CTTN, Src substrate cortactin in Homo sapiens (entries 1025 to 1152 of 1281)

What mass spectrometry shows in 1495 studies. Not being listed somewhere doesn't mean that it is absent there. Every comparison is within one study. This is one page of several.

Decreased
  human HEK293T cells; MG132 vs DMSO in complete medium: 1.7x (n=4)
  human HEK293T cells; MG132 vs DMSO in cysteine-free medium: 2.1x (n=4)
  human Hep3B hepatoma cells with endogenous PNPLA3 (HiBiT-tagged); PNPLA3-I148M vs wild-type PNPLA3: 1.3x (n=8)
  human HMC3 microglial cells; Torin2 (24 h) vs DMSO: 1.6x (n=3)
  human Huh7 hepatoma cells; MERS-CoV infection (24 h) vs mock: 1.5x (n=3)
  polysomes isolated from human Huh7 cells; poliovirus (4 h) vs mock: quantified only in Mock (n=3)
  human iPSC-derived cells carrying doxycycline-inducible NGN2, cultured feeder-free; day 14 of neuronal induction vs undifferentiated iPSCs: 1.6x (n=3)
  human induced pluripotent stem cells 201B7 vs human dermal fibroblasts HDF1388 in culture; iPSC 201B7 vs parental dermal fibroblasts: 3.1x (n=3)
  infrarenal abdominal aorta tissue from human adults; aneurysm tissue without thrombus vs control aorta: 4.2x (n=5)
  small extracellular vesicles from the supernatant of human iPSC-derived astrocytes; JC polyomavirus infection (day 14) vs mock infection: 1.7x (n=4)
  small extracellular vesicles from the supernatant of human iPSC-derived astrocytes; JC polyomavirus infection (day 21) vs mock infection: 1.9x (n=4)
  small extracellular vesicles from the supernatant of human iPSC-derived astrocytes; JC polyomavirus infection (day 28) vs mock infection: 2.2x (n=4)
  human iPSC-derived cardiomyocytes; day 60 vs day 5 of maturation, cTnC D65A mutant: 3.4x (n=3)
  human iPSC-derived (KOLF2.1J) neurons differentiated for 21 days; HSV-1 (MOI 0.1, 5 days) vs mock infection: 2.8x (n=3)
  human iPSC-derived (KOLF2.1J) neurons differentiated for 21 days; HSV-1 (MOI 1, 5 days) vs mock infection: 4.5x (n=3)
  human K562 chronic myeloid leukemia cells and their imatinib-resistant derivative ImR; imatinib-resistant ImR vs parental K562, both drug-free: 1.3x (n=4)
  formalin-fixed paraffin-embedded liver tissue from patients with hepatocellular carcinoma; lymphocyte-rich hepatocellular carcinoma vs adjacent normal tissue: 1.8x (n=13)
  human LNCaP prostate cancer cells vs human RWPE-1 benign prostate epithelial cells; LNCaP prostate cancer cells vs benign RWPE-1 cells, both in MEM: 1.5x (n=3)
  human MCF7 breast cancer cells; long-term estrogen deprivation vs parental regular medium: 1.7x (n=3)
  human MDA-MB-435 cells; CPYPP (10 µM, 24 h) vs untreated: 1.7x (n=2)
  Mel-167 circulating melanoma tumor cell line with doxycycline-inducible CTTN shRNA; doxycycline-induced CTTN knockdown vs uninduced: 5.2x (n=3)
  WHO grade I meningioma tumour tissue from patients; formalin-fixed paraffin-embedded vs fresh frozen preservation: 2.1x (n=8)
  primary human monocyte-derived macrophages differentiated in vitro from blood CD14+ monocytes; M2a (M-CSF, then IL-4 and IL-13) vs M1 (GM-CSF, then LPS and IFN-γ): quantified only in M1 (n=4)
  primary human myotubes differentiated in culture from skeletal muscle myoblasts in serum-free medium; IGF1 supplementation vs none, day 3 of differentiation: 1.5x (n=4)
  3D neural stem cell spheroids derived from human SBAD2 iPSCs by neural induction vs human SBAD2 induced pluripotent stem cells; day 21 neural stem cells vs day 0 iPSCs: 2.5x (n=5)
  human erythrocytes isolated from peripheral blood vs human circulating reticulocytes isolated from peripheral blood; erythrocytes vs circulating reticulocytes: 2.6x (n=4)
  human ReNcell neural stem cells differentiated into neurons; day 18 vs day 0 of neuronal induction, 3D culture: 2.6x (n=2)
  full-thickness skin biopsies from leg wounds of healthy older adults; 2 days after wounding vs 1 day after wounding: 1.7x (n=14)
  full-thickness skin biopsies from leg wounds of healthy older adults; 7 days after wounding vs 1 day after wounding: 1.6x (n=14)
  sonicate fluid from arthroplasty components removed at revision surgery from people; periprosthetic joint infection vs non-infectious arthroplasty failure: 2.2x (n=24)
  urine of adult people; CKD stage 5 vs healthy controls: 3.1x (n=6)

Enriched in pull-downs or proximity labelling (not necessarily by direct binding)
  streptavidin pull-downs from human 16HBE bronchial epithelial cells; CAR-BirA BioID vs control construct: 3800x (n=4)
  neutravidin pull-downs of biotinylated proteins from human adipocytes differentiated in culture from adipose-derived progenitor cells; PLIN1-APEX2 labeling vs negative control without H2O2, both with forskolin: 110x (n=3)
  streptavidin pull-downs of biotinylated proteins from human cells expressing TurboID constructs; TurboID-KCNK3 pull-down vs YFP or empty-vector control: 3.3x (n=4)
  streptavidin pull-downs of biotinylated proteins from human cells expressing APEX constructs; APEX-KCNK3 pull-down vs YFP or empty-vector control: quantified only in APEX-KCNK3 (n=3)
  miniTURBO proximity-labeling pull-downs from human cells stably expressing HA-miniTURBO constructs; N-terminally tagged ATG13 proximity labeling vs HA-miniTURBO-GFP: 2.1x (n=3)
  anti-GFP pull-downs from human cultured cells; SNCA(DM)-EGFP-NLS pull-down vs EGFP-NLS alone: quantified only in SNCA-NLS (n=3)
  streptavidin pull-downs of biotinylated proteins from fixed human cultured cells; 45S rRNA FISH+ labeling vs control: 2.4x (n=3)
  immunoprecipitates from human embryonic stem cells; anti-RBPMS pull-down vs IgG control: quantified only in RBPMS IP (n=3)
  NeutrAvidin pull-downs from human H1299 cells carrying doxycycline-inducible AXL-BirA*-FLAG; AXL-BirA* with doxycycline and biotin vs biotin only: quantified only in AXL BioID (n=3)
  NeutrAvidin pull-downs from human H1299 cells carrying doxycycline-inducible AXL-BirA*-FLAG; AXL-BirA* with doxycycline and biotin vs doxycycline only: quantified only in AXL BioID (n=3)
  streptavidin pull-downs from human HCT116 cells; RPN11-biotin pull-down vs untagged wild-type control, not crosslinked: 2.8x (n=2)
  BioID streptavidin pull-downs from human HEK293 cells; AXL-BirA-HA pull-down vs BirA-HA alone, both not stimulated: 9.1x (n=3)
  streptavidin pull-downs of biotinylated proteins from human HEK293 Flp-In T-REx cells carrying BirA*-FLAG-HDLBP; BirA*-FLAG-HDLBP induced (doxycycline) vs uninduced, both with biotin: 16x (n=2)
  streptavidin pull-downs of biotinylated proteins from human HEK293 Flp-In T-REx cells expressing FLAG-TurboID constructs; RNPS1 C-terminal deletion-TurboID vs NLS-TurboID control: quantified only in RNPS1 DelC (n=4)
  streptavidin pull-downs of biotinylated proteins from human HEK293 Flp-In T-REx cells expressing FLAG-TurboID constructs; RNPS1 RRM-TurboID vs NLS-TurboID control: quantified only in RNPS1 RRM (n=4)
  streptavidin pull-downs of biotinylated proteins from human HEK293 cells; APEX2-CFTR WT pull-down vs non-transfected cells: 260x (n=3)
  streptavidin pull-downs of biotinylated proteins from human HEK293 Flp-In T-REx cells; BioID2-RPA1 pull-down vs parental cells without bait, untreated: quantified only in RPA1 untreated (n=3)
  streptavidin pull-downs of biotinylated proteins from human HEK293 Flp-In T-REx cells; BioID2-RPA3 pull-down vs parental cells without bait, untreated: quantified only in RPA3 untreated (n=3)
  streptavidin pull-downs of APEX2-biotinylated proteins from human HEK293 Flp-In cells; DOR-APEX2 pull-down vs cytoplasmic GFP-APEX2 pull-down, both with non-targeting siRNA: 2.2x (n=3)
  streptavidin pull-downs of APEX-ABCC4 proximity labeling in ABCC4-knockout HEK293 cells; APEX-ABCC4 vs knockout cells without APEX construct, DMSO-treated: quantified only in ABCC4 DMSO (n=2)
  NeutrAvidin pull-downs of biotinylated proteins from human HEK293T cells overexpressing PARP-7 fusion proteins; Myc-BirA*-PARP-7 proximity labeling vs GFP-PARP-7 control: quantified only in BirA*-PARP-7 (n=2)
  human 293T cells expressing APEX2 alone or APEX2-tagged ER exit site components; APEX2-SEC12 vs APEX2 alone, in parental cells: 16x (n=4)
  human 293T cells expressing APEX2 alone or APEX2-tagged ER exit site components; APEX2-SEC13 vs APEX2 alone, in parental cells: 23x (n=4)
  human 293T cells expressing APEX2 alone or APEX2-tagged ER exit site components; APEX2-SEC23B vs APEX2 alone, in parental cells: 19x (n=4)
  human 293T cells expressing APEX2 alone or APEX2-tagged ER exit site components; APEX2-SEC24A vs APEX2 alone, in parental cells: 13x (n=4); this study has 8 more such comparisons
  streptavidin pull-downs from human HEK293T cells; miniTurbo-CSNK1G1 (30 min biotin) vs miniTurbo-V5 alone (60 min biotin): 3.9x (n=3)
  streptavidin pull-downs from human HEK293T cells; miniTurbo-CSNK1G3 (30 min biotin) vs miniTurbo-V5 alone (60 min biotin): 3.1x (n=3)
  anti-HA pull-downs from human HEK293T cells; HA-NS1 (F103/M106, G184) pull-down vs untransfected control: 6.9x (n=4)
  anti-FLAG pull-downs from human HEK293T cells co-expressing Tri1 residues 1-128-Strep; FLAG-TRAF7 WD40 pull-down vs empty FLAG vector, with Tri1 1-128-Strep co-expressed: 3.9x (n=3)
  streptavidin pull-downs of biotinylated proteins from human HEK293T cells; split TurboID tau repeat domain proximity labeling vs mock transfection: quantified only in split TurboID TauRD (n=6)
  anti-FLAG pull-downs from human HEK293T cells expressing dCas9 and a CXCR4-targeting gRNA; MCP-BEL1-VP16x2 pull-down vs unfused MCP pull-down: 2.3x (n=4)
  anti-FLAG pull-downs from human HEK293T cells expressing dCas9 and a CXCR4-targeting gRNA; MCP-VP16x2-BEL1 pull-down vs unfused MCP pull-down: 2.2x (n=4)
  streptavidin pull-downs from human HepG2 cells; split BirA* at lipid droplet-mitochondria contacts vs untransduced cells: 4.2x (n=4)
  anti-FLAG pull-downs from human HKE3 cells; FLAG-BGRL pull-down vs empty vector: 2.2x (n=8)
  streptavidin pull-downs of biotin-labelled proteins from MALT1-knockout Jurkat cells reconstituted with UltraID constructs; UltraID-MALT1 wild type vs UltraID-P2A-MALT1 control: quantified only in UltraID-MALT1 wt (n=3)
  avidin pull-downs of biotinylated proteins from human MDA-MB-231 breast cancer cells stably expressing BirA* fusions, grown on gelatin with biotin; Tks5-BirA* pull-down vs BirA* alone pull-down: 180x (n=2)
  avidin pull-downs of biotinylated proteins from human MDA-MB-231 breast cancer cells stably expressing BirA* fusions, grown on gelatin with biotin; DeltaPX-Tks5-BirA* pull-down vs BirA* alone pull-down: 200x (n=2)
  streptavidin pull-downs of biotin-phenol labelled proteins from human MDA-MB-231 SRC Y530F cells expressing doxycycline-induced APEX2 fusions; APEX2-FLAG-cortactin vs APEX2-FLAG alone: 12x (n=3)
  streptavidin pull-downs of biotin-phenol labelled proteins from human MDA-MB-231 SRC Y530F cells expressing doxycycline-induced APEX2 fusions; APEX2-FLAG-cortactin vs APEX2-FLAG alone, both with PP2: 10x (n=3)
  streptavidin pull-downs of biotinylated proteins from human MRC-5/hTERT lung fibroblasts expressing TurboID fusions; IFNAR2-TurboID vs Lyn11-GFP-TurboID, no IFN-α2: 2.3x (n=3)
  streptavidin pull-downs of biotinylated proteins from human MRC-5/hTERT lung fibroblasts expressing TurboID fusions; IFNAR2-TurboID vs Lyn11-GFP-TurboID, both with IFN-α2 for 20 min: 2x (n=3)
  streptavidin pull-downs of biotinylated proteins from human MRC-5/hTERT lung fibroblasts expressing TurboID fusions; IFNAR2-TurboID vs Lyn11-GFP-TurboID, both with IFN-α2 for 60 min: 2.4x (n=3)
  streptavidin pull-downs of biotinylated proteins from human RPE1 cells stably expressing mCherry-p62; miniTurbo-mCherry-p62 proximity labelling vs mCherry-p62 without miniTurbo: 2.5x (n=4)
  streptavidin pull-downs from human SH-SY5Y cells stably expressing myc-APEX2-CCNF; APEX2-CCNF biotinylation with biotin-phenol vs without biotin-phenol: 31x (n=3)
  streptavidin pull-downs of biotin-phenol-labeled proteins from human UW228 medulloblastoma cells expressing FRS2 fusions; FRS2-APEX2 pull-down vs FRS2-mNeonGreen no-APEX control, in serum-free medium: 7.1x (n=3)

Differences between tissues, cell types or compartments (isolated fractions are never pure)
  Homo sapiens; embryonal carcinoma cells vs foreskin fibroblasts: 1.6x lower (n=3)
  Homo sapiens A549 cells; late vs early endosomes, infected without amphotericin B: 2.6x lower (n=3)
  guanidine-HCl extracts of thoracic aortic aneurysm tissue from patients; heparin cation exchange peak vs protein extract: 5.6x lower (n=4)
  archival FFPE triple-negative breast cancer tissue, laser-microdissected cellular neighborhoods; immune-enriched vs tumor-enriched cellular neighborhood: 2x lower (n=4)
  Homo sapiens CD4+ T cells; nucleus vs cytosol, resting cells: 2.3x higher (n=3)
  Homo sapiens; fibroblastic focus vs adjacent alveoli: 1.6x higher (n=6)
  Homo sapiens; fibroblasts vs iPSCs: 2.7x higher (n=3)
  Homo sapiens; foreskin fibroblasts vs H9 embryonic stem cells: 2.2x higher (n=3)
  Homo sapiens; foreskin fibroblasts vs HS980 embryonic stem cells: 1.9x higher (n=3)
  Homo sapiens foreskin fibroblasts; nuclear vs cytoplasmic fraction, mock-infected: 3.6x higher (n=3)
  Homo sapiens plasma membrane; HBMEC/ciB vs hCMEC/D3 plasma membrane: 1.7x lower (n=3)
  Homo sapiens; hepatic stellate cells vs hepatocytes: 2.7x higher (n=3)
  Homo sapiens; HepG2 cells vs PH5CH hepatocytes: 1.6x lower (n=3)
  Homo sapiens; HT-29 cells vs iPSCs: 3.2x higher (n=3)
  Homo sapiens iPSC-derived cortical neurons; neurites vs somata, wild-type ZNF804A: 1.7x higher (n=5)
  Homo sapiens; KURAMOCHI vs OVSAHO cells: 1.5x higher (n=6)
  Homo sapiens; KURAMOCHI vs NIHOVCAR3 cells: 2.1x higher (n=6)
  Homo sapiens; MCF-7 vs HEK293 cells: 2.7x higher (n=3)
  extracellular vesicles from human MDA-MB-231 breast cancer cells; MoVes vs small EVs: 2.4x lower (n=3)
  Homo sapiens; PC3 vs 22RV1 cells, both vehicle controls in full medium: 2.1x lower (n=2)
  Homo sapiens; SCC-25 cells vs HSC-6 cells: 2.3x higher (n=3)
  human SW480 colorectal cancer cells; small extracellular vesicles vs cell lysate: 2.6x higher (n=3)
  human SW480 colorectal cancer cells; large extracellular vesicles vs cell lysate: 2.6x higher (n=3)
  human SW620 colorectal cancer cells; small extracellular vesicles vs cell lysate: 3.1x higher (n=3)
  human SW620 colorectal cancer cells; large extracellular vesicles vs cell lysate: 2.7x higher (n=3)
  Homo sapiens trophectoderm stem cells; extruded nanovesicles vs whole cell lysate: 12x lower (n=5)
  Homo sapiens trophectoderm stem cells; extracellular vesicles vs whole cell lysate: 2.6x lower (n=6)

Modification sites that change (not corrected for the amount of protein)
  K198 acetylation (Q14247): human HAP1 cells; HDAC3 knockout with catalytically inactive HDAC3 vs wild type: 1.3x higher (n=3)
  K235 acetylation (Q14247): human HAP1 cells; MS-275 (3 µM, 24 h) vs untreated: 1.3x lower (n=3)
  K235 acetylation (Q14247): human HAP1 cells; HDAC3 knockout with catalytically inactive HDAC3 vs wild type: 1.5x higher (n=3)
  K272 acetylation (Q14247): human HAP1 cells; HDAC3 knockout with catalytically inactive HDAC3 vs wild type: 1.5x lower (n=3)
  K87 acetylation (Q14247): human HAP1 cells; HDAC3 knockout with catalytically inactive HDAC3 vs wild type: 1.6x higher (n=3)
  S11 phosphorylation (Q14247): human retinal pigment epithelial cells; USP7 inhibitor (4 h) vs untreated: 2.1x higher (n=2)
  S11 phosphorylation (Q14247): human retinal pigment epithelial cells; okadaic acid vs untreated: 1.9x higher (n=3)
  S113 phosphorylation (Q14247): human DLD-1 cells; 10% serum (10 min) vs untreated: 4.8x lower (n=4)
  S113 phosphorylation (Q14247): human HepG2 cells; 10% serum (10 min) vs untreated: 34x higher (n=4)
  S113 phosphorylation (Q14247): human retinal pigment epithelial cells; okadaic acid vs untreated: 2.9x higher (n=3)
  S113 phosphorylation (Q14247): human RPE1 epithelial cells; DYRK1B-SFB overexpression (doxycycline, 36 h) vs DYRK1B control line: 2.5x higher (n=2)
  S113 phosphorylation (Q14247): human RPE-1 retinal pigment epithelial cells; DYRK1A(WT)-SFB overexpression vs parental: 1.6x lower (n=4)
  S113 phosphorylation (Q14247): human RPE-1 retinal pigment epithelial cells; kinase-dead DYRK1A(K188R)-SFB vs wild-type DYRK1A-SFB overexpression: 1.5x higher (n=4)
  S117 phosphorylation (Q14247): human OVCAR5 ovarian cancer cells; cisplatin for 24 h vs untreated, V5 control cells: quantified only in V5 untreated (n=4)
  S117 phosphorylation (Q14247): human retinal pigment epithelial cells; okadaic acid vs untreated: 2.1x higher (n=3)
  S117 phosphorylation (Q14247): human RPE1 epithelial cells; DYRK1B-SFB overexpression (doxycycline, 36 h) vs DYRK1B control line: 6.2x higher (n=2)
  S150 phosphorylation (Q14247): washed blood platelets from healthy adult volunteers; CRP-XL (10 µg/ml, 5 min) vs resting: 9x higher (n=5)
  S150 phosphorylation (Q14247): human retinal pigment epithelial cells; USP7 inhibitor (4 h) vs untreated: 1.6x higher (n=2)
  S150 phosphorylation (Q14247): human retinal pigment epithelial cells; okadaic acid vs untreated: 2.2x higher (n=3)
  S155 phosphorylation (Q14247): human PANC-1 pancreatic carcinoma cells; vvDD-IL2 vaccinia virus infection vs mock: 3.3x higher (n=4)
  S155 phosphorylation (Q14247): human retinal pigment epithelial cells; okadaic acid vs untreated: 4.4x higher (n=3)
  S156 phosphorylation (Q14247): human retinal pigment epithelial cells; okadaic acid vs untreated: 5.1x higher (n=3)
  S261 phosphorylation (Q14247): patient-derived glioblastoma stem-like cells grown in culture; Humanin (200 nM, 12 h) vs untreated: 2.6x higher (n=3)
  S261 phosphorylation (Q14247): human HaCaT cells; 10% serum (10 min) vs untreated: 4.1x higher (n=4)
  S261 phosphorylation (Q14247): left ventricle myocardium of adult humans; advanced heart failure vs non-failing control: 2.3x higher (n=8)